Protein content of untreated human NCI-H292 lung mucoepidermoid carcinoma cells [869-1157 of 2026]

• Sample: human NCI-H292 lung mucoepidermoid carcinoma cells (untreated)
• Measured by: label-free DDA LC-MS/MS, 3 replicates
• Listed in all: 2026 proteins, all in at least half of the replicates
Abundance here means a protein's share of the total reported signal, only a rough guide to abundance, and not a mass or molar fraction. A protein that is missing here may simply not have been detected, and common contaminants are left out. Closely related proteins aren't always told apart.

Peroxisomal acyl-coenzyme A oxidase 1 (ACOX1): 0.017%; BUB3-interacting and GLEBS motif-containing protein ZNF207 (ZNF207): 0.017%; 4-trimethylaminobutyraldehyde dehydrogenase (ALDH9A1): 0.017%; Large ribosomal subunit protein uL2m (MRPL2): 0.017%; Deoxyuridine 5'-triphosphate nucleotidohydrolase, mitochondrial (DUT): 0.017%; Large ribosomal subunit protein mL53 (MRPL53): 0.017%; CD81 antigen (CD81): 0.017%; Serine/threonine-protein phosphatase 2A activator (PTPA): 0.017%; Eukaryotic initiation factor 4A-III (EIF4A3): 0.017%; Tryptophan--tRNA ligase, cytoplasmic (WARS1): 0.017%; Periplakin (PPL): 0.017%; Interferon regulatory factor 2-binding protein 2 (IRF2BP2): 0.017%; CTP synthase 1 (CTPS1): 0.017%; RRP12-like protein (RRP12): 0.017%; Large ribosomal subunit protein mL39 (MRPL39): 0.017%; Inactive tyrosine-protein kinase 7 (PTK7): 0.017%; Thimet oligopeptidase (THOP1): 0.017%; 2-hydroxyacyl-CoA lyase 2 (ILVBL): 0.017%; ATP-binding cassette sub-family E member 1 (ABCE1): 0.017%; Syntaxin-7 (STX7): 0.017%; Choline transporter-like protein 1 (SLC44A1): 0.016%; L-xylulose reductase (DCXR): 0.016%; Cytochrome c oxidase subunit 5B, mitochondrial (COX5B): 0.016%; Serine-threonine kinase receptor-associated protein (STRAP): 0.016%; Golgi phosphoprotein 3 (GOLPH3): 0.016%; Nuclear pore complex protein Nup107 (NUP107): 0.016%; Small ribosomal subunit protein uS2m (MRPS2): 0.016%.
Large ribosomal subunit protein uL6 (RPL9): 0.016%; tRNA methyltransferase 10 homolog C (TRMT10C): 0.016%; Drebrin-like protein (DBNL): 0.016%; Nuclear pore complex protein Nup205 (NUP205): 0.016%; Tropomyosin alpha-3 chain (TPM3): 0.016%; Exportin-T (XPOT): 0.016%; NADH dehydrogenase [ubiquinone] flavoprotein 2, mitochondrial (NDUFV2): 0.016%; Cytosolic acyl coenzyme A thioester hydrolase (ACOT7): 0.016%; Neutral cholesterol ester hydrolase 1 (NCEH1): 0.016%; Serine/threonine-protein phosphatase 2A catalytic subunit alpha isoform (PPP2CA): 0.016%; Xaa-Pro dipeptidase (PEPD): 0.016%; Large ribosomal subunit protein eL32 (RPL32): 0.016%; RNA-binding protein 12 (RBM12): 0.016%; Calponin-2 (CNN2): 0.016%; Atlastin-3 (ATL3): 0.016%; Galectin-1 (LGALS1): 0.016%; Small ribosomal subunit protein mS23 (MRPS23): 0.016%; Methylosome protein WDR77 (WDR77): 0.016%; Polymerase delta-interacting protein 2 (POLDIP2): 0.016%; Spectrin beta chain, non-erythrocytic 1 (SPTBN1): 0.016%; Phosphomannomutase 2 (PMM2): 0.016%; Aspartate--tRNA ligase, mitochondrial (DARS2): 0.016%; Heterogeneous nuclear ribonucleoprotein A3 (HNRNPA3): 0.016%; 5'-3' exonuclease PLD3 (PLD3): 0.016%; Ragulator complex protein LAMTOR1 (LAMTOR1): 0.016%; Plexin-B2 (PLXNB2): 0.016%; 6-phosphogluconolactonase (PGLS): 0.016%.
Acidic leucine-rich nuclear phosphoprotein 32 family member B (ANP32B): 0.016%; Beta-hexosaminidase subunit alpha (HEXA): 0.016%; Phosphatidylinositol 4-kinase type 2-alpha (PI4K2A): 0.016%; Guanine nucleotide-binding protein G(I)/G(S)/G(O) subunit gamma-12 (GNG12): 0.015%; Tubulin--tyrosine ligase-like protein 12 (TTLL12): 0.015%; Stathmin (STMN1): 0.015%; Lysosome-associated membrane glycoprotein 2 (LAMP2): 0.015%; Phosphoribosylformylglycinamidine synthase (PFAS): 0.015%; Protein arginine N-methyltransferase 5 (PRMT5): 0.015%; Protein-L-isoaspartate(D-aspartate) O-methyltransferase (PCMT1): 0.015%; NHP2-like protein 1 (SNU13): 0.015%; Syntaxin-binding protein 2 (STXBP2): 0.015%; Small ribosomal subunit protein uS9m (MRPS9): 0.015%; Saccharopine dehydrogenase-like oxidoreductase (SCCPDH): 0.015%; Ubiquitin-like protein NEDD8 (NEDD8): 0.015%; Prefoldin subunit 2 (PFDN2): 0.015%; FAS-associated factor 2 (FAF2): 0.015%; Pyruvate dehydrogenase phosphatase regulatory subunit, mitochondrial (PDPR): 0.015%; Acyl-coenzyme A thioesterase 2, mitochondrial (ACOT2/ACOT1): 0.015%; Protein S100-A6 (S100A6): 0.015%; Alpha-soluble NSF attachment protein (NAPA): 0.015%; Cleavage and polyadenylation specificity factor subunit 5 (NUDT21): 0.015%; Coatomer subunit epsilon (COPE): 0.015%; Nesprin-1 (SYNE1): 0.015%; Sodium/potassium-transporting ATPase subunit beta-1 (ATP1B1): 0.015%; Polyadenylate-binding protein-interacting protein 1 (PAIP1): 0.015%; Heme-binding protein 2 (HEBP2): 0.015%.
28S rRNA (cytosine(4447)-C(5))-methyltransferase (NOP2): 0.015%; Delta(24)-sterol reductase (DHCR24): 0.015%; NADH dehydrogenase [ubiquinone] 1 beta subcomplex subunit 10 (NDUFB10): 0.015%; COP9 signalosome complex subunit 4 (COPS4): 0.015%; Branched-chain-amino-acid aminotransferase, mitochondrial (BCAT2): 0.015%; Protein transport protein Sec24C (SEC24C): 0.015%; Retinoic acid-induced protein 3 (GPRC5A): 0.015%; Aldehyde dehydrogenase, dimeric NADP-preferring (ALDH3A1): 0.015%; Eukaryotic translation initiation factor 5 (EIF5): 0.015%; Translational activator of cytochrome c oxidase 1 (TACO1): 0.015%; U6 snRNA-associated Sm-like protein LSm7 (LSM7): 0.015%; Ribosomal protein eL22-like (RPL22L1): 0.014%; Interferon-induced, double-stranded RNA-activated protein kinase (EIF2AK2): 0.014%; Ubiquitin carboxyl-terminal hydrolase 10 (USP10): 0.014%; GDP-L-fucose synthase (GFUS): 0.014%; Protein TFG (TFG): 0.014%; CCA tRNA nucleotidyltransferase 1, mitochondrial (TRNT1): 0.014%; Ras-related protein Rab-14 (RAB14): 0.014%; Fumarylacetoacetase (FAH): 0.014%; Adenylate kinase isoenzyme 1 (AK1): 0.014%; Calcium and integrin-binding protein 1 (CIB1): 0.014%; Spermidine synthase (SRM): 0.014%; Golgi reassembly-stacking protein 2 (GORASP2): 0.014%; Developmentally-regulated GTP-binding protein 1 (DRG1): 0.014%; Carboxypeptidase D (CPD): 0.014%; Isocitrate dehydrogenase [NAD] subunit gamma, mitochondrial (IDH3G): 0.014%; Cytosolic purine 5'-nucleotidase (NT5C2): 0.014%.
Nucleolar protein 58 (NOP58): 0.014%; Large ribosomal subunit protein uL1m (MRPL1): 0.014%; Coronin-1C (CORO1C): 0.014%; Isovaleryl-CoA dehydrogenase, mitochondrial (IVD): 0.014%; Lysosomal alpha-mannosidase (MAN2B1): 0.014%; Nuclear pore complex protein Nup133 (NUP133): 0.014%; Apoptosis regulator BAX (BAX): 0.014%; Small ribosomal subunit protein mS29 (DAP3): 0.014%; F-actin-capping protein subunit beta (CAPZB): 0.014%; Radixin (RDX): 0.014%; Myosin regulatory light chain 12B (MYL12B/MYL12A): 0.014%; Phosphoserine aminotransferase (PSAT1): 0.014%; Arfaptin-1 (ARFIP1): 0.014%; Large ribosomal subunit protein uL13m (MRPL13): 0.014%; Eukaryotic translation initiation factor 1A, X-chromosomal (EIF1AX): 0.014%; Leukocyte elastase inhibitor (SERPINB1): 0.014%; Thioredoxin-related transmembrane protein 1 (TMX1): 0.014%; Protein phosphatase 3 catalytic subunit alpha (PPP3CA): 0.014%; RNA-binding protein 4 (RBM4): 0.014%; Heterogeneous nuclear ribonucleoprotein D-like (HNRNPDL): 0.014%; Protein HTATIP2 (HTATIP2): 0.014%; Chaperone Ric-8A (RIC8A): 0.014%; Large ribosomal subunit protein bL21m (MRPL21): 0.014%; Short/branched chain specific acyl-CoA dehydrogenase, mitochondrial (ACADSB): 0.014%; Ferritin heavy chain (FTH1): 0.014%; Prefoldin subunit 5 (PFDN5): 0.014%; Putative RNA-binding protein Luc7-like 2 (LUC7L2): 0.014%.
Serrate RNA effector molecule homolog (SRRT): 0.014%; CDGSH iron-sulfur domain-containing protein 1 (CISD1): 0.014%; ATP-dependent 6-phosphofructokinase, liver type (PFKL): 0.014%; CYFIP-related Rac1 interactor B (CYRIB): 0.014%; Adenosine 5'-monophosphoramidase HINT2 (HINT2): 0.014%; Host cell factor 1 (HCFC1): 0.014%; ATP-dependent 6-phosphofructokinase, muscle type (PFKM): 0.014%; Polyribonucleotide nucleotidyltransferase 1, mitochondrial (PNPT1): 0.013%; Acyl-protein thioesterase 1 (LYPLA1): 0.013%; Large ribosomal subunit protein uL1 (RPL10A): 0.013%; Propionyl-CoA carboxylase alpha chain, mitochondrial (PCCA): 0.013%; Programmed cell death protein 5 (PDCD5): 0.013%; Protein kinase C delta type (PRKCD): 0.013%; Large ribosomal subunit protein mL41 (MRPL41): 0.013%; Actin-related protein 2/3 complex subunit 1A (ARPC1A): 0.013%; Glutaryl-CoA dehydrogenase, mitochondrial (GCDH): 0.013%; Farnesyl pyrophosphate synthase (FDPS): 0.013%; EH domain-containing protein 2 (EHD2): 0.013%; Serine/arginine repetitive matrix protein 2 (SRRM2): 0.013%; Septin-10 (SEPTIN10): 0.013%; CCHC-type zinc finger nucleic acid binding protein (CNBP): 0.013%; Histone-binding protein RBBP7 (RBBP7): 0.013%; rRNA 2'-O-methyltransferase fibrillarin (FBL): 0.013%; Phosphoacetylglucosamine mutase (PGM3): 0.013%; Alpha-N-acetylglucosaminidase (NAGLU): 0.013%; Y-box-binding protein 3 (YBX3): 0.013%; (3R)-3-hydroxyacyl-CoA dehydrogenase (HSD17B8): 0.013%.
Calcium load-activated calcium channel (TMCO1): 0.013%; Beta-catenin-like protein 1 (CTNNBL1): 0.013%; Transcription elongation factor SPT5 (SUPT5H): 0.013%; Alpha-centractin (ACTR1A): 0.013%; Fructose-2,6-bisphosphatase TIGAR (TIGAR): 0.013%; Translationally-controlled tumor protein (TPT1): 0.013%; Glutathione S-transferase LANCL1 (LANCL1): 0.013%; NEDD8-activating enzyme E1 catalytic subunit (UBA3): 0.013%; TAR DNA-binding protein 43 (TARDBP): 0.013%; Platelet-activating factor acetylhydrolase IB subunit beta (PAFAH1B1): 0.013%; Poly(U)-binding-splicing factor PUF60 (PUF60): 0.013%; Desmoglein-2 (DSG2): 0.013%; U6 snRNA-associated Sm-like protein LSm8 (LSM8): 0.013%; Mesencephalic astrocyte-derived neurotrophic factor (MANF): 0.012%; Ubiquinone biosynthesis protein COQ9, mitochondrial (COQ9): 0.012%; Large ribosomal subunit protein uL24m (MRPL24): 0.012%; Small ribosomal subunit protein mS22 (MRPS22): 0.012%; Large ribosomal subunit protein uL15m (MRPL15): 0.012%; Malectin (MLEC): 0.012%; Signal transducer and activator of transcription 3 (STAT3): 0.012%; Flotillin-2 (FLOT2): 0.012%; Oligoribonuclease, mitochondrial (REXO2): 0.012%; Kunitz-type protease inhibitor 1 (SPINT1): 0.012%; Ras-related protein Rab-2A (RAB2A): 0.012%; Nicotinate phosphoribosyltransferase (NAPRT): 0.012%; CCR4-NOT transcription complex subunit 1 (CNOT1): 0.012%; Secretory carrier-associated membrane protein 2 (SCAMP2): 0.012%.
Importin-9 (IPO9): 0.012%; 26S proteasome non-ATPase regulatory subunit 8 (PSMD8): 0.012%; L-aminoadipate-semialdehyde dehydrogenase-phosphopantetheinyl transferase (AASDHPPT): 0.012%; Heterogeneous nuclear ribonucleoprotein H3 (HNRNPH3): 0.012%; Proteasome adapter and scaffold protein ECM29 (ECPAS): 0.012%; Cullin-1 (CUL1): 0.012%; Trafficking protein particle complex subunit 3 (TRAPPC3): 0.012%; N-acetylneuraminate-9-phosphate synthase (NANS): 0.012%; Heterogeneous nuclear ribonucleoprotein A/B (HNRNPAB): 0.012%; Tyrosine--tRNA ligase, mitochondrial (YARS2): 0.012%; Mitochondrial import inner membrane translocase subunit Tim13 (TIMM13): 0.012%; Tyrosine-protein phosphatase non-receptor type 1 (PTPN1): 0.012%; Protein canopy homolog 2 (CNPY2): 0.012%; Glutamate--cysteine ligase regulatory subunit (GCLM): 0.012%; Oxaloacetate tautomerase FAHD1, mitochondrial (FAHD1): 0.012%; Zinc phosphodiesterase ELAC protein 2 (ELAC2): 0.012%; Putative protein-lysine deacylase ABHD14B (ABHD14B): 0.012%; NADH dehydrogenase [ubiquinone] 1 alpha subcomplex subunit 5 (NDUFA5): 0.012%; Early endosome antigen 1 (EEA1): 0.012%; Rab-like protein 6 (RABL6): 0.012%; CD109 antigen (CD109): 0.012%; DnaJ homolog subfamily A member 1 (DNAJA1): 0.012%; SUMO-activating enzyme subunit 2 (UBA2): 0.012%; Large ribosomal subunit protein uL29m (MRPL47): 0.012%; Dynein light chain roadblock-type 1 (DYNLRB1): 0.012%; Metastasis-associated protein MTA2 (MTA2): 0.012%; EH domain-containing protein 4 (EHD4): 0.012%.
PAT complex subunit CCDC47 (CCDC47): 0.012%; Transmembrane emp24 domain-containing protein 7 (TMED7): 0.012%; eIF5-mimic protein 1 (BZW2): 0.012%; Exosome complex exonuclease RRP44 (DIS3): 0.012%; 26S proteasome non-ATPase regulatory subunit 9 (PSMD9): 0.012%; Palmitoyl-protein thioesterase ABHD10, mitochondrial (ABHD10): 0.012%; Peroxisomal carnitine O-octanoyltransferase (CROT): 0.012%; Cullin-3 (CUL3): 0.012%; Zinc finger protein-like 1 (ZFPL1): 0.012%; 4-aminobutyrate aminotransferase, mitochondrial (ABAT): 0.011%; Splicing factor 3A subunit 3 (SF3A3): 0.011%; Tumor necrosis factor alpha-induced protein 2 (TNFAIP2): 0.011%; Protein transport protein Sec23A (SEC23A): 0.011%; Small ribosomal subunit protein uS5m (MRPS5): 0.011%; 26S proteasome non-ATPase regulatory subunit 4 (PSMD4): 0.011%; Membrane-bound acylglycerophosphatidylinositol O-acyltransferase MBOAT7 (MBOAT7): 0.011%; Serine/threonine-protein kinase OSR1 (OXSR1): 0.011%; Sorbitol dehydrogenase (SORD): 0.011%; Tripartite motif-containing protein 16 (TRIM16): 0.011%; Protein O-glucosyltransferase 3 (POGLUT3): 0.011%; Poly [ADP-ribose] polymerase 1 (PARP1): 0.011%; Sec1 family domain-containing protein 1 (SCFD1): 0.011%; Large ribosomal subunit protein mL49 (MRPL49): 0.011%; Septin-8 (SEPTIN8): 0.011%; Phosphopantothenate--cysteine ligase (PPCS): 0.011%; 5'-nucleotidase (NT5E): 0.011%; Procollagen galactosyltransferase 1 (COLGALT1): 0.011%.
7-dehydrocholesterol reductase (DHCR7): 0.011%; ATP-binding cassette sub-family F member 1 (ABCF1): 0.011%; MYG1 exonuclease (MYG1): 0.011%; Xaa-Pro aminopeptidase 1 (XPNPEP1): 0.011%; Cysteine and glycine-rich protein 1 (CSRP1): 0.011%; Peptidyl-prolyl cis-trans isomerase C (PPIC): 0.011%; Peptidyl-prolyl cis-trans isomerase FKBP2 (FKBP2): 0.011%; U4/U6 small nuclear ribonucleoprotein Prp4 (PRPF4): 0.011%; Fatty acid-binding protein 5 (FABP5): 0.011%; Caspase-1 (CASP1): 0.011%; Eukaryotic translation initiation factor 4B (EIF4B): 0.011%; Protein FAM98B (FAM98B): 0.011%; 28 kDa heat- and acid-stable phosphoprotein (PDAP1): 0.011%; OCIA domain-containing protein 1 (OCIAD1): 0.011%; Diablo IAP-binding mitochondrial protein (DIABLO): 0.011%; Heme-binding protein 1 (HEBP1): 0.011%; Dehydrogenase/reductase SDR family member 6 (BDH2): 0.011%; Isochorismatase domain-containing protein 2 (ISOC2): 0.011%; Scaffold protein ILK (ILK): 0.011%; RelA-associated inhibitor (PPP1R13L): 0.011%; Transmembrane emp24 domain-containing protein 4 (TMED4): 0.011%; Small ubiquitin-related modifier 2 (SUMO2): 0.011%; Synaptic vesicle membrane protein VAT-1 homolog (VAT1): 0.011%; V-type proton ATPase subunit B, brain isoform (ATP6V1B2): 0.011%; Rho-related GTP-binding protein RhoG (RHOG): 0.011%; Mitochondrial fission 1 protein (FIS1): 0.011%; NADH dehydrogenase [ubiquinone] 1 beta subcomplex subunit 4 (NDUFB4): 0.011%.
E3 ubiquitin/ISG15 ligase TRIM25 (TRIM25): 0.011%; Quinone oxidoreductase PIG3 (TP53I3): 0.011%; High mobility group protein B3 (HMGB3): 0.011%; Telomerase RNA component interacting RNase (TRIR): 0.011%; Caveolae-associated protein 1 (CAVIN1): 0.011%; Malonate--CoA ligase ACSF3, mitochondrial (ACSF3): 0.011%; Small ribosomal subunit protein mS39 (PTCD3): 0.011%; Transcription factor BTF3 (BTF3): 0.011%; 2-oxoadipate dehydrogenase complex component E1 (DHTKD1): 0.011%; Eukaryotic translation initiation factor 4E (EIF4E): 0.01%; mRNA export factor RAE1 (RAE1): 0.01%; Small COPII coat GTPase SAR1A (SAR1A): 0.01%; Condensin complex subunit 3 (NCAPG): 0.01%; Cleavage stimulation factor subunit 3 (CSTF3): 0.01%; Small ribosomal subunit protein uS7m (MRPS7): 0.01%; Dynactin subunit 2 (DCTN2): 0.01%; Mucin-4 (MUC4): 0.01%; Isochorismatase domain-containing protein 1 (ISOC1): 0.01%; Rab GDP dissociation inhibitor alpha (GDI1): 0.01%.